# Schizosaccharomyces pombe SPAC25B8.10 (Uncharacterized methyltransferase-like C25B8.10) [Q9UTA8]

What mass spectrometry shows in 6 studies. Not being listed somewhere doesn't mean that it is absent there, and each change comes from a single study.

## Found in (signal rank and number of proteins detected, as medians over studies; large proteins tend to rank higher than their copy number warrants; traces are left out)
cultured cells: no. 850 of 1800 (4 studies, 720 to 1500)

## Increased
Schizosaccharomyces pombe whole-cell lysates | phosphate-free medium for 8 h vs before starvation | 1.6×
Schizosaccharomyces pombe whole-cell lysates | phosphate-free medium for 12 h vs before starvation | 1.7×
Schizosaccharomyces pombe whole-cell lysates | phosphate-free medium for 24 h vs before starvation | 1.8×
culture medium of Schizosaccharomyces pombe cells grown in defined synthetic medium for 12 h | phosphate starvation for 12 h vs phosphate-replete medium | 4.9× (n=3)